## Mus musculus Peroxisomal biogenesis factor 39 (Pex39)

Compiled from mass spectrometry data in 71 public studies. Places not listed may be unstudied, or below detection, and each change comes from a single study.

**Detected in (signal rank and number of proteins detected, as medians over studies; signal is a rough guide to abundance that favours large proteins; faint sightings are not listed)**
pancreatic cancer cells	#2200 of 7100 (1 study)
immortalized bone marrow-derived macrophages	#2300 of 5100 (1 study)
kidney tubules	#2500 of 6100 (2 studies, 2500 to 2600)
hepatocytes	#2400 of 5300 (2 studies, 610 to 4200)
liver	#2700 of 5800 (27 studies, middle half 1700 to 3500)
gonadal adipose tissue	#2900 of 6400 (1 study)
mast cells	#2900 of 6600 (1 study)
spleen T cells	#2100 of 3300 (1 study)
large intestine	#3200 of 7300 (1 study)
ovary	#3400 of 7900 (1 study)
small cell lung cancer cells	#3100 of 5700 (1 study)
skeletal muscle	#2500 of 3700 (3 studies, 1700 to 2500)
cortical neurons	#3400 of 6900 (1 study)
left ventricle	#2900 of 4800 (1 study)
colon	#3500 of 6800 (2 studies, 3000 to 4000)
mIMCD3 cells	#3100 of 5500 (1 study)
NIH-3T3 cells	#3200 of 5700 (1 study)
gastrocnemius muscle	#3000 of 4700 (2 studies, 2600 to 3400)
subcutaneous white adipose tissue	#3400 of 5900 (2 studies, 3300 to 3500)
heart left ventricle	#2900 of 4200 (1 study)
pancreatic epithelial cells	#3300 of 5400 (1 study)
heart	#3500 of 6000 (5 studies, 2400 to 4300)
cytotoxic T cells	#3700 of 6600 (1 study)
embryonic fibroblasts	#3800 of 6900 (4 studies, 2100 to 6000)
Ba/F3 cells	#3500 of 5700 (1 study)
E0771 cells	#3600 of 6000 (1 study)
right ventricle	#3300 of 4900 (1 study)
T cells	#4300 of 7400 (1 study)
pancreatic islets	#4200 of 7000 (2 studies, 3300 to 5100)
stomach	#4500 of 7700 (3 studies, 4000 to 4600)
spleen	#4800 of 8100 (2 studies, 4700 to 4800)
blood progenitor cells	#4800 of 8300 (1 study)
lung fibroblasts	#4900 of 7100 (1 study)
fibroblasts	#5200 of 7900 (1 study)
kidney	#5300 of 8100 (4 studies, 2000 to 6600)
testis	#5900 of 8400 (1 study)

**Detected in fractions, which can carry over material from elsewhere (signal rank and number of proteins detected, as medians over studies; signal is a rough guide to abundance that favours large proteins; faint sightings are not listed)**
brain microvessels, microvascular fragments	#2700 of 9100 (1 study)

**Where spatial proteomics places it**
cytoplasm (UniProt gives peroxisome)	liver

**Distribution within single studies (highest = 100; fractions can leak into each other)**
liver 100, skeletal muscle 76, kidney 67, heart 44, down to lung 9

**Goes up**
6-AN/Cys@ZIF-8 (24 h) vs untreated [mouse Hepa1-6 hepatoma cells]: 1.7-fold (n=4)
ethanol vs untreated, in wild-type cells [mouse kidney medullary (KM) cells]: quantified only in WT EtOH (n=3)
CDAHFD vs regular chow [liver of mice]: 1.5-fold (n=6)
Cideb ASO vs control ASO, both on CDAHFD [liver of mice fed a choline-deficient, L-amino acid-defined, high-fat diet]: 2.3-fold (n=6)
lanifibranor (30 mg/kg, 21 days) vs vehicle [liver of female Lal-/- (lysosomal acid lipase-deficient) mice]: 2.1-fold (n=4)
early diplotene vs late pachytene spermatocytes [sorted male germ cells from mouse testis]: 1.7-fold (n=3)
cold (5 °C) vs thermoneutral (30 °C), 3 weeks [subcutaneous white adipose tissue of male C57BL/6J mice]: 2-fold (n=5)

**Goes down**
GATA-2 -77 enhancer mutant vs wild type [FACS-sorted blood progenitor cells from mice]: 1.5-fold (n=3)
LPS (12 h) vs untreated [immortalised bone marrow-derived macrophages (iBMDM) from mice, control sgRNA]: 1.8-fold (n=4)
32 °C vs 37 °C, both in 350 mOsm/l medium [quiescent primary lung fibroblasts from mice, grown to confluence in culture]: 1.4-fold (n=2)
24 h 2D culture of primary hepatocytes vs whole liver [primary hepatocytes isolated from liver of adult male C57BL/6NTac mice and 2D-cultured vs liver of adult male C57BL/6NTac mice]: 4.8-fold (n=8)
heat stress vs control [mouse RAW264.7 macrophage cells]: 1.8-fold (n=3)
Pkp2 conditional knockout vs control [right ventricle of mice]: 1.5-fold (n=5)
zygotene vs leptotene spermatocytes [sorted male germ cells from mouse testis]: quantified only in Leptotene (n=3)

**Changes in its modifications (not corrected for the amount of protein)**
S102 phosphorylation (Q9D727): Ybx1 shRNA knockdown vs non-targeting shRNA [mouse Ba/F3 pro-B cells expressing JAK2 V617F]: 2.1-fold lower (n=4)
S102 phosphorylation (Q9D727): Fgfr2 lacking exon 18 overexpression vs GFP [mouse NMuMG mammary epithelial cells stably expressing the indicated construct]: 1.8-fold lower (n=4)
S102 phosphorylation (Q9D727): Fgfr2 lacking exon 18 vs full-length Fgfr2 [mouse NMuMG mammary epithelial cells stably expressing the indicated construct]: 1.8-fold lower (n=4)
S102 phosphorylation (Q9D727): Fgfr2 lacking exon 18 fused to Bicc1 vs full-length Fgfr2 fused to Bicc1 [mouse NMuMG mammary epithelial cells stably expressing the indicated construct]: 1.7-fold lower (n=3)